**PDHX Pyruvate dehydrogenase protein X component in Bos taurus**

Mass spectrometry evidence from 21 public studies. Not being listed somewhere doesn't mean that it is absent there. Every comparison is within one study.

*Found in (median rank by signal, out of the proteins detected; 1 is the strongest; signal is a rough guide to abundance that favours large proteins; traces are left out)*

4-6 cell embryo | no. 280 of 1600 (1 study)
sperm | no. 310 of 1700 (3 studies, 260 to 330)
8-12 cell embryo | no. 340 of 1600 (1 study)
embryo | no. 430 of 1700 (1 study)
skeletal muscle | no. 360 of 940 (1 study)
arcuate nucleus | no. 830 of 4300 (1 study)
myoblasts | no. 950 of 4800 (1 study)
kidney | no. 1100 of 5200 (1 study)
blastocyst | no. 690 of 2200 (2 studies, 590 to 780)
granulosa cells | no. 980 of 4100 (1 study)
longissimus thoracis muscle | no. 370 of 600 (1 study)
MDBK cells | no. 980 of 3100 (1 study)
oocytes | no. 500 of 840 (1 study)
MDBK cells (Bos taurus with Caprine alphaherpesvirus 1) | no. 980 of 3100 (1 study)
cerebral cortex | no. 740 of 1200 (1 study)
testis | no. 1700 of 4400 (1 study)
submandibular gland | no. 1800 of 3100 (1 study)
rumen epithelium | no. 1900 of 3000 (1 study)
anterior pituitary | no. 2400 of 3800 (1 study)

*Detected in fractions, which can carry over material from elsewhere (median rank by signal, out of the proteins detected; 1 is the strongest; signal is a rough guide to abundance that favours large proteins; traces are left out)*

heart, mitochondria | no. 130 of 3500 (1 study)

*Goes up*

estrous cycle day 8-12 vs day 5-7, in corpus luteum of German Fleckvieh dairy cows: 2.3-fold (n=8)
conventional differentiation medium vs undifferentiated myoblasts in myoblast medium, in primary bovine myoblast lines derived from skeletal muscle and expanded in culture: 1.7-fold (n=2)